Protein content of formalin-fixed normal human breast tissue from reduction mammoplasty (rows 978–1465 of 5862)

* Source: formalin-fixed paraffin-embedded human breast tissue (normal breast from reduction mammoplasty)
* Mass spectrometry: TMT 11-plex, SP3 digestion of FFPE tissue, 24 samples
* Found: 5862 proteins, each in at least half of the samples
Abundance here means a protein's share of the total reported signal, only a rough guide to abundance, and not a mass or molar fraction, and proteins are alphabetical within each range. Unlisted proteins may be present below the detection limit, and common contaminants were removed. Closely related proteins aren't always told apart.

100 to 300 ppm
gene,protein_name
ACACA,Acetyl-CoA carboxylase 1
ACADM,"Medium-chain specific acyl-CoA dehydrogenase, mitochondrial"
ACOT9,"Acyl-coenzyme A thioesterase 9, mitochondrial"
ACSL3,Fatty acid CoA ligase Acsl3
ACTL6A,Actin-like protein 6A
ADD1,Alpha-adducin
ADK,Adenosine kinase
ADSS2,Adenylosuccinate synthetase isozyme 2
AFDN,Afadin
AFM,Afamin
AGL,Glycogen debranching enzyme
AGT,Angiotensinogen
AHCYL1,S-adenosylhomocysteine hydrolase-like protein 1
AHSA1,Activator of 90 kDa heat shock protein ATPase homolog 1
AIMP1,Aminoacyl tRNA synthase complex-interacting multifunctional protein 1
AKR1B10,Aldo-keto reductase family 1 member B10
ALDH1B1,"Aldehyde dehydrogenase X, mitochondrial"
ALYREF,THO complex subunit 4
AMPD2,AMP deaminase 2
AP1G1,AP-1 complex subunit gamma-1
AP3D1,AP-3 complex subunit delta-1
APOC1,Apolipoprotein C-I
APRT,Adenine phosphoribosyltransferase
ARF4,ADP-ribosylation factor 4
ARGLU1,Arginine and glutamate-rich protein 1
ARHGEF1,Rho guanine nucleotide exchange factor 1
ARHGEF2,Rho guanine nucleotide exchange factor 2
ARL6IP5,PRA1 family protein 3
ARL8B,ADP-ribosylation factor-like protein 8B
ARPC1A,Actin-related protein 2/3 complex subunit 1A
ARPC3,Actin-related protein 2/3 complex subunit 3
ARPC4,Actin-related protein 2/3 complex subunit 4
ATP2B4,Plasma membrane calcium-transporting ATPase 4
ATP5MG,"ATP synthase F(0) complex subunit g, mitochondrial"
ATP5PB,"ATP synthase peripheral stalk subunit b, mitochondrial"
ATP5PD,"ATP synthase peripheral stalk subunit d, mitochondrial"
ATXN2L,Ataxin-2-like protein
BASP1,Brain acid soluble protein 1
BCAM,Basal cell adhesion molecule
BDH2,Dehydrogenase/reductase SDR family member 6
BUB3,Mitotic checkpoint protein BUB3
BZW1,eIF5-mimic protein 2
BZW2,eIF5-mimic protein 1
C1R,Complement C1r subcomponent
C1S,Complement C1s subcomponent
C5,Complement C5
C6,Complement component C6
C8A,Complement component C8 alpha chain
C8B,Complement component C8 beta chain
CA2,Carbonic anhydrase 2
CACYBP,Calcyclin-binding protein
CAMK2D,Calcium/calmodulin-dependent protein kinase type II subunit delta
CAPNS1,Calpain small subunit 1
CAPZA2,F-actin-capping protein subunit alpha-2
CAVIN2,Caveolae-associated protein 2
CAVIN3,Caveolae-associated protein 3
CBX1,Chromobox protein homolog 1
CCDC6,Coiled-coil domain-containing protein 6
CD2AP,CD2-associated protein
CD55,Complement decay-accelerating factor
CD9,CD9 antigen
CDC73,Parafibromin
CDH1,Cadherin-1
CES1,Liver carboxylesterase 1
CFI,Complement factor I
CHMP4B,Charged multivesicular body protein 4b
CIRBP,Cold-inducible RNA-binding protein
CKMT1A,"Creatine kinase U-type, mitochondrial"
CLINT1,Clathrin interactor 1
CLTA,Clathrin light chain A
CLUH,Clustered mitochondria protein homolog
CNOT1,CCR4-NOT transcription complex subunit 1
COL15A1,Collagen alpha-1(XV) chain
COMT,Catechol O-methyltransferase
COPS4,COP9 signalosome complex subunit 4
CORO7,Coronin-7
COX4I1,"Cytochrome c oxidase subunit 4 isoform 1, mitochondrial"
CPNE1,Copine-1
CPSF7,Cleavage and polyadenylation specificity factor subunit 7
CPT2,"Carnitine O-palmitoyltransferase 2, mitochondrial"
CRAT,Carnitine O-acetyltransferase
CRYAB,Alpha-crystallin B chain
CSK,Tyrosine-protein kinase CSK
CSRP2,Cysteine and glycine-rich protein 2
CSTB,Cystatin-B
CSTF3,Cleavage stimulation factor subunit 3
CTBP2,C-terminal-binding protein 2
CTSB,Cathepsin B
CTSZ,Cathepsin Z
CUL3,Cullin-3
CUL4B,Cullin-4B
CYB5R1,NADH-cytochrome b5 reductase 1
CYCS,Cytochrome c
CYRIB,CYFIP-related Rac1 interactor B
DBN1,Drebrin
DBNL,Drebrin-like protein
DCLK1,Serine/threonine-protein kinase DCLK1
DDAH1,"N(G),N(G)-dimethylarginine dimethylaminohydrolase 1"
DDX19A,ATP-dependent RNA helicase DDX19A
DDX27,Probable ATP-dependent RNA helicase DDX27
DDX6,Probable ATP-dependent RNA helicase DDX6
DES,Desmin
DHRS2,"Dehydrogenase/reductase SDR family member 2, mitochondrial"
DHX30,ATP-dependent RNA helicase DHX30
DIAPH1,Protein diaphanous homolog 1
DIDO1,Death-inducer obliterator 1
DIS3,Exosome complex exonuclease RRP44
DNAJA1,DnaJ homolog subfamily A member 1
DNAJB11,DnaJ homolog subfamily B member 11
DNAJC8,DnaJ homolog subfamily C member 8
DNMT1,DNA (cytosine-5)-methyltransferase 1
DNPEP,Aspartyl aminopeptidase
DPP7,Dipeptidyl peptidase 2
DRG1,Developmentally-regulated GTP-binding protein 1
DSG2,Desmoglein-2
DYNC1I2,Cytoplasmic dynein 1 intermediate chain 2
DYNC1LI2,Cytoplasmic dynein 1 light intermediate chain 2
EBNA1BP2,Probable rRNA-processing protein EBP2
ECHDC1,Ethylmalonyl-CoA decarboxylase
ECPAS,Proteasome adapter and scaffold protein ECM29
EDF1,Endothelial differentiation-related factor 1
EFHD2,EF-hand domain-containing protein D2
EIF2A,Eukaryotic translation initiation factor 2A
EIF2AK2,"Interferon-induced, double-stranded RNA-activated protein kinase"
EIF3E,Eukaryotic translation initiation factor 3 subunit E
EIF3G,Eukaryotic translation initiation factor 3 subunit G
EIF3I,Eukaryotic translation initiation factor 3 subunit I
EIF3J,Eukaryotic translation initiation factor 3 subunit J
EIF4H,Eukaryotic translation initiation factor 4H
EIF5,Eukaryotic translation initiation factor 5
EMD,Emerin
EML2,Echinoderm microtubule-associated protein-like 2
ENAH,Protein enabled homolog
EPB41L1,Band 4.1-like protein 1
EPS8L2,Epidermal growth factor receptor kinase substrate 8-like protein 2
ERAP1,Endoplasmic reticulum aminopeptidase 1
ERO1A,ERO1-like protein alpha
ERP44,Endoplasmic reticulum resident protein 44
EWSR1,RNA-binding protein EWS
EXOSC10,Exosome complex component 10
FAH,Fumarylacetoacetase
FARSA,Phenylalanine--tRNA ligase alpha subunit
FBLN5,Fibulin-5
FDXR,"NADPH:adrenodoxin oxidoreductase, mitochondrial"
FEN1,Flap endonuclease 1
FERMT2,Fermitin family homolog 2
FHL2,Four and a half LIM domains protein 2
FKBP10,Peptidyl-prolyl cis-trans isomerase FKBP10
FKBP5,Peptidyl-prolyl cis-trans isomerase FKBP5
FKBP9,Peptidyl-prolyl cis-trans isomerase FKBP9
FLII,Protein flightless-1 homolog
FLOT2,Flotillin-2
FTL,Ferritin light chain
FUBP3,Far upstream element-binding protein 3
FXR1,RNA-binding protein FXR1
G3BP1,Ras GTPase-activating protein-binding protein 1
GAA,Lysosomal alpha-glucosidase
GALK1,Galactokinase
GBE1,"1,4-alpha-glucan-branching enzyme"
GDI1,Rab GDP dissociation inhibitor alpha
GFM1,"Elongation factor G, mitochondrial"
GFUS,GDP-L-fucose synthase
GIMAP4,GTPase IMAP family member 4
GLG1,Golgi apparatus protein 1
GMDS,"GDP-mannose 4,6 dehydratase"
GMPR2,GMP reductase 2
GNA13,Guanine nucleotide-binding protein subunit alpha-13
GNB2,Guanine nucleotide-binding protein G(I)/G(S)/G(T) subunit beta-2
GNL1,Guanine nucleotide-binding protein-like 1
GNL3,Guanine nucleotide-binding protein-like 3
GOLGA3,Golgin subfamily A member 3
GOLGB1,Golgin subfamily B member 1
GOT1,"Aspartate aminotransferase, cytoplasmic"
GPD1L,Glycerol-3-phosphate dehydrogenase 1-like protein
GPX1,Glutathione peroxidase 1
GPX3,Glutathione peroxidase 3
GPX4,Phospholipid hydroperoxide glutathione peroxidase GPX4
GRHPR,Glyoxylate reductase/hydroxypyruvate reductase
GRPEL1,"GrpE protein homolog 1, mitochondrial"
GTPBP4,GTP-binding protein 4
H3-3A,Histone H3.3
HDAC1,Histone deacetylase 1
HDGFL3,Hepatoma-derived growth factor-related protein 3
HEXA,Beta-hexosaminidase subunit alpha
HIBCH,"3-hydroxyisobutyryl-CoA hydrolase, mitochondrial"
HLA-DRB1,"HLA class II histocompatibility antigen, DRB1 beta chain"
HMGCS2,"Hydroxymethylglutaryl-CoA synthase, mitochondrial"
HNRNPAB,Heterogeneous nuclear ribonucleoprotein A/B
HNRNPH2,Heterogeneous nuclear ribonucleoprotein H2
HNRNPH3,Heterogeneous nuclear ribonucleoprotein H3
HSD17B12,Very-long-chain 3-oxoacyl-CoA reductase
HSDL2,Hydroxysteroid dehydrogenase-like protein 2
HSPA2,Heat shock-related 70 kDa protein 2
HTATSF1,17S U2 SnRNP complex component HTATSF1
IDH3A,"Isocitrate dehydrogenase [NAD] subunit alpha, mitochondrial"
IGF2BP3,Insulin-like growth factor 2 mRNA-binding protein 3
IGKV2-24,Immunoglobulin kappa variable 2-24
IGKV2-40,Immunoglobulin kappa variable 2-40
IGKV3-15,Immunoglobulin kappa variable 3-15
IGKV4-1,Immunoglobulin kappa variable 4-1
IK,Protein Red
ILKAP,Integrin-linked kinase-associated serine/threonine phosphatase 2C
INF2,Inverted formin-2
IPO5,Importin-5
IPO7,Importin-7
ITGB2,Integrin beta-2
IVD,"Isovaleryl-CoA dehydrogenase, mitochondrial"
JPT2,Jupiter microtubule associated homolog 2
KLC1,Kinesin light chain 1
KLKB1,Plasma kallikrein
KPNA4,Importin subunit alpha-3
LAD1,Ladinin-1
LARP7,La-related protein 7
LEMD2,LEM domain-containing protein 2
LETM1,Mitochondrial proton/calcium exchanger protein
LIG3,DNA ligase 3
LPP,Lipoma-preferred partner
LRBA,Lipopolysaccharide-responsive and beige-like anchor protein
LRPAP1,Alpha-2-macroglobulin receptor-associated protein
LSS,Lanosterol synthase
LUC7L3,Luc7-like protein 3
LYZ,Lysozyme C
MAP1S,Microtubule-associated protein 1S
MAPK1,Mitogen-activated protein kinase 1
MAPRE1,Microtubule-associated protein RP/EB family member 1
ME1,NADP-dependent malic enzyme
MIA3,Transport and Golgi organization protein 1 homolog
MNDA,Myeloid cell nuclear differentiation antigen
MOV10,Helicase MOV-10
MSH6,DNA mismatch repair protein Msh6
MTAP,S-methyl-5'-thioadenosine phosphorylase
MTREX,Exosome RNA helicase MTR4
MUC5AC,Mucin-5AC
MUC5B,Mucin-5B
MXRA5,Matrix-remodeling-associated protein 5
MYDGF,Myeloid-derived growth factor
MYO18A,Unconventional myosin-XVIIIa
MYO1F,Unconventional myosin-If
NANS,N-acetylneuraminate-9-phosphate synthase
NAP1L1,Nucleosome assembly protein 1-like 1
NAPA,Alpha-soluble NSF attachment protein
NAT10,RNA cytidine acetyltransferase
NDRG1,Protein NDRG1
NDUFA9,"NADH dehydrogenase [ubiquinone] 1 alpha subcomplex subunit 9, mitochondrial"
NDUFS3,"NADH dehydrogenase [ubiquinone] iron-sulfur protein 3, mitochondrial"
NDUFV1,"NADH dehydrogenase [ubiquinone] flavoprotein 1, mitochondrial"
NHERF1,Na(+)/H(+) exchange regulatory cofactor NHE-RF1
NIBAN1,Protein Niban 1
NIBAN2,Protein Niban 2
NID2,Nidogen-2
NIPSNAP2,Protein NipSnap homolog 2
NMT1,Glycylpeptide N-tetradecanoyltransferase 1
NPLOC4,Nuclear protein localization protein 4 homolog
NSFL1C,NSFL1 cofactor p47
NT5E,5'-nucleotidase
NUDT5,ADP-sugar pyrophosphatase
NUP153,Nuclear pore complex protein Nup153
NUP93,Nuclear pore complex protein Nup93
NUP98,Nuclear pore complex protein Nup98-Nup96
OAT,"Ornithine aminotransferase, mitochondrial"
OPA1,"Dynamin-like GTPase OPA1, mitochondrial"
OPLAH,5-oxoprolinase
OSBP,Oxysterol-binding protein 1
OXSR1,Serine/threonine-protein kinase OSR1
P4HA1,Prolyl 4-hydroxylase subunit alpha-1
PABPC4,Polyadenylate-binding protein 4
PACSIN2,Protein kinase C and casein kinase substrate in neurons protein 2
PAFAH1B1,Platelet-activating factor acetylhydrolase IB subunit beta
PAK2,Serine/threonine-protein kinase PAK 2
PAPSS1,Bifunctional 3'-phosphoadenosine 5'-phosphosulfate synthase 1
PAPSS2,Bifunctional 3'-phosphoadenosine 5'-phosphosulfate synthase 2
PBXIP1,Pre-B-cell leukemia transcription factor-interacting protein 1
PCCB,"Propionyl-CoA carboxylase beta chain, mitochondrial"
PCMT1,Protein-L-isoaspartate(D-aspartate) O-methyltransferase
PCNA,Proliferating cell nuclear antigen
PDCD11,Protein RRP5 homolog
PDS5A,Sister chromatid cohesion protein PDS5 homolog A
PDXDC1,Pyridoxal-dependent decarboxylase domain-containing protein 1
PDXK,Pyridoxal kinase
PES1,Pescadillo homolog
PFKM,"ATP-dependent 6-phosphofructokinase, muscle type"
PGLS,6-phosphogluconolactonase
PGRMC1,Membrane-associated progesterone receptor component 1
PICALM,Phosphatidylinositol-binding clathrin assembly protein
PITPNB,Phosphatidylinositol transfer protein beta isoform
PITRM1,"Presequence protease, mitochondrial"
PKP3,Plakophilin-3
PLAA,Phospholipase A-2-activating protein
PLOD1,"Procollagen-lysine,2-oxoglutarate 5-dioxygenase 1"
PLOD3,Multifunctional procollagen lysine hydroxylase and glycosyltransferase LH3
PLXNB2,Plexin-B2
PNP,Purine nucleoside phosphorylase
PNPT1,"Polyribonucleotide nucleotidyltransferase 1, mitochondrial"
POLDIP3,Polymerase delta-interacting protein 3
POLR2A,DNA-directed RNA polymerase II subunit RPB1
POLR2B,DNA-directed RNA polymerase II subunit RPB2
PPM1G,Protein phosphatase 1G
PRDX3,"Thioredoxin-dependent peroxide reductase, mitochondrial"
PRMT5,Protein arginine N-methyltransferase 5
PRP4K,Serine/threonine-protein kinase PRP4 homolog
PRPF3,U4/U6 small nuclear ribonucleoprotein Prp3
PRPF31,U4/U6 small nuclear ribonucleoprotein Prp31
PRPF4,U4/U6 small nuclear ribonucleoprotein Prp4
PSMB1,Proteasome subunit beta type-1
PSMB4,Proteasome subunit beta type-4
PSMB5,Proteasome subunit beta type-5
PSMB6,Proteasome subunit beta type-6
PSMB7,Proteasome subunit beta type-7
PSMD12,26S proteasome non-ATPase regulatory subunit 12
PSMD4,26S proteasome non-ATPase regulatory subunit 4
PSMD5,26S proteasome non-ATPase regulatory subunit 5
PSMD6,26S proteasome non-ATPase regulatory subunit 6
PSME2,Proteasome activator complex subunit 2
PTGES3,Prostaglandin E synthase 3
PTGFRN,Prostaglandin F2 receptor negative regulator
PTGR1,Prostaglandin reductase 1
PTK7,Inactive tyrosine-protein kinase 7
PTPN11,Tyrosine-protein phosphatase non-receptor type 11
PTPN6,Tyrosine-protein phosphatase non-receptor type 6
PTPRC,Receptor-type tyrosine-protein phosphatase C
PURB,Transcriptional regulator protein Pur-beta
QDPR,Dihydropteridine reductase
QNG1,Queuosine 5'-phosphate N-glycosylase/hydrolase
RAB18,Ras-related protein Rab-18
RAB6A,Ras-related protein Rab-6A
RAB8A,Ras-related protein Rab-8A
RANBP1,Ran-specific GTPase-activating protein
RANGAP1,Ran GTPase-activating protein 1
RBBP7,Histone-binding protein RBBP7
RBM10,RNA-binding protein 10
RBM12,RNA-binding protein 12
RBM15,RNA-binding protein 15
RBM17,Splicing factor 45
RBM26,RNA-binding protein 26
RBM28,RNA-binding protein 28
RBM4,RNA-binding protein 4
RBM8A,RNA-binding protein 8A
RBP4,Retinol-binding protein 4
RCN1,Reticulocalbin-1
REEP5,Receptor expression-enhancing protein 5
RIGI,Antiviral innate immune response receptor RIG-I
RPL37,Large ribosomal subunit protein eL37
RPL37A,Large ribosomal subunit protein eL43
RPL38,Large ribosomal subunit protein eL38
RPLP2,Large ribosomal subunit protein P2
RPN2,Dolichyl-diphosphooligosaccharide--protein glycosyltransferase subunit 2
RPS15,Small ribosomal subunit protein uS19
RPS21,Small ribosomal subunit protein eS21
RRAS,Ras-related protein R-Ras
RRP12,RRP12-like protein
RRS1,Ribosome biogenesis regulatory protein homolog
RSU1,Ras suppressor protein 1
RTN4,Reticulon-4
S100A10,Protein S100-A10
S100A13,Protein S100-A13
S100A4,Protein S100-A4
S100A9,Protein S100-A9
SAA4,Serum amyloid A-4 protein
SAFB2,Scaffold attachment factor B2
SAMM50,Sorting and assembly machinery component 50 homolog
SAP18,Histone deacetylase complex subunit SAP18
SAR1A,Small COPII coat GTPase SAR1A
SCARB2,Lysosome membrane protein 2
SCRIB,Protein scribble homolog
SDHB,"Succinate dehydrogenase [ubiquinone] iron-sulfur subunit, mitochondrial"
SEC23A,Protein transport protein Sec23A
SEC23IP,SEC23-interacting protein
SEC63,Translocation protein SEC63 homolog
SELENOH,Selenoprotein H
SERPINB5,Serpin B5
SERPINB9,Serpin B9
SERPINF2,Alpha-2-antiplasmin
SF1,Splicing factor 1
SH3BGRL,Adapter SH3BGRL
SH3BGRL3,SH3 domain-binding glutamic acid-rich-like protein 3
SH3GL1,Endophilin-A2
SH3GLB1,Endophilin-B1
SKP1,S-phase kinase-associated protein 1
SLC12A2,Solute carrier family 12 member 2
SLC25A1,"Tricarboxylate transport protein, mitochondrial"
SLC25A13,"Electrogenic aspartate/glutamate antiporter SLC25A13, mitochondrial"
SLC25A24,Mitochondrial adenyl nucleotide antiporter SLC25A24
SLC3A2,Amino acid transporter heavy chain SLC3A2
SLFN5,Schlafen family member 5
SLTM,SAFB-like transcription modulator
SMARCA2,SWI/SNF-related matrix-associated actin-dependent regulator of chromatin subfamily A member 2
SMARCA4,SWI/SNF-related matrix-associated actin-dependent regulator of chromatin subfamily A member 4
SMARCC2,SWI/SNF complex subunit SMARCC2
SMCHD1,Structural maintenance of chromosomes flexible hinge domain-containing protein 1
SMU1,WD40 repeat-containing protein SMU1
SNCG,Gamma-synuclein
SNRPA,U1 small nuclear ribonucleoprotein A
SNRPA1,U2 small nuclear ribonucleoprotein A'
SNTB2,Beta-2-syntrophin
SNU13,NHP2-like protein 1
SNW1,SNW domain-containing protein 1
SNX1,Sorting nexin-1
SNX3,Sorting nexin-3
SNX5,Sorting nexin-5
SORD,Sorbitol dehydrogenase
SRI,Sorcin
SRP54,Signal recognition particle subunit SRP54
SRP9,Signal recognition particle 9 kDa protein
SRPRA,Signal recognition particle receptor subunit alpha
SRPRB,Signal recognition particle receptor subunit beta
SRRM1,Serine/arginine repetitive matrix protein 1
SRSF10,Serine/arginine-rich splicing factor 10
SRSF11,Serine/arginine-rich splicing factor 11
SRSF2,Serine/arginine-rich splicing factor 2
SRSF7,Serine/arginine-rich splicing factor 7
SSBP1,"Single-stranded DNA-binding protein, mitochondrial"
STAG2,Cohesin subunit SA-2
STAU1,Double-stranded RNA-binding protein Staufen homolog 1
STOM,Stomatin
STOML2,"Stomatin-like protein 2, mitochondrial"
STT3A,Dolichyl-diphosphooligosaccharide--protein glycosyltransferase subunit STT3A
STT3B,Dolichyl-diphosphooligosaccharide--protein glycosyltransferase subunit STT3B
SUGT1,Protein SGT1 homolog
SUN2,SUN domain-containing protein 2
TAF15,TATA-binding protein-associated factor 2N
TARDBP,TAR DNA-binding protein 43
TBCA,Tubulin-specific chaperone A
TBCB,Tubulin-folding cofactor B
TBL2,Transducin beta-like protein 2
TCEA1,Transcription elongation factor A protein 1
TECR,Very-long-chain enoyl-CoA reductase
TFRC,Transferrin receptor protein 1
THBS2,Thrombospondin-2
THOC2,THO complex subunit 2
THUMPD1,THUMP domain-containing protein 1
TIMM44,Mitochondrial import inner membrane translocase subunit TIM44
TINAGL1,Tubulointerstitial nephritis antigen-like
TJP1,Tight junction protein 1
TKFC,Triokinase/FMN cyclase
TMED10,Transmembrane emp24 domain-containing protein 10
TMED2,Transmembrane emp24 domain-containing protein 2
TMED9,Transmembrane emp24 domain-containing protein 9
TMOD3,Tropomodulin-3
TMSB4X,Thymosin beta-4
TMT1A,Thiol S-methyltransferase TMT1A
TMX1,Thioredoxin-related transmembrane protein 1
TNPO1,Transportin-1
TOP2A,DNA topoisomerase 2-alpha
TP53BP1,TP53-binding protein 1
TPM3,Tropomyosin alpha-3 chain
TPP2,Tripeptidyl-peptidase 2
TPSAB1,Tryptase alpha/beta-1
TPT1,Translationally-controlled tumor protein
TRIP12,E3 ubiquitin-protein ligase TRIP12
TSN,Translin
TTLL12,Tubulin--tyrosine ligase-like protein 12
TUBA4A,Tubulin alpha-4A chain
TWF1,Twinfilin-1
TWF2,Twinfilin-2
TXLNA,Alpha-taxilin
TXNL1,Thioredoxin-like protein 1
TXNRD1,"Thioredoxin reductase 1, cytoplasmic"
U2AF1,Splicing factor U2AF 35 kDa subunit
U2SURP,U2 snRNP-associated SURP motif-containing protein
UBAP2L,Ubiquitin-associated protein 2-like
UBE2L3,Ubiquitin-conjugating enzyme E2 L3
UBE2M,NEDD8-conjugating enzyme Ubc12
UNC45A,Protein unc-45 homolog A
UQCRFS1,"Cytochrome b-c1 complex subunit Rieske, mitochondrial"
USO1,General vesicular transport factor p115
USP39,Ubiquitin carboxyl-terminal hydrolase 39
USP9X,Ubiquitin carboxyl-terminal hydrolase 9X
VAPA,Vesicle-associated membrane protein-associated protein A
VAPB,Vesicle-associated membrane protein-associated protein B/C
VASP,Vasodilator-stimulated phosphoprotein
VBP1,Prefoldin subunit 3
VDAC3,Non-selective voltage-gated ion channel VDAC3
VPS26A,Vacuolar protein sorting-associated protein 26A
VPS4B,Vacuolar protein sorting-associated protein 4B
WASF2,Actin-binding protein WASF2
WBP11,WW domain-binding protein 11
XPNPEP1,Xaa-Pro aminopeptidase 1
XPO7,Exportin-7
XRN2,5'-3' exoribonuclease 2
YBX1,Y-box-binding protein 1
YBX3,Y-box-binding protein 3
YLPM1,YLP motif-containing protein 1
YWHAH,14-3-3 protein eta
ZC3H11A,Zinc finger CCCH domain-containing protein 11A
ZC3H15,Zinc finger CCCH domain-containing protein 15
ZC3H18,Zinc finger CCCH domain-containing protein 18
ZFR,Zinc finger RNA-binding protein
ZRANB2,Zinc finger Ran-binding domain-containing protein 2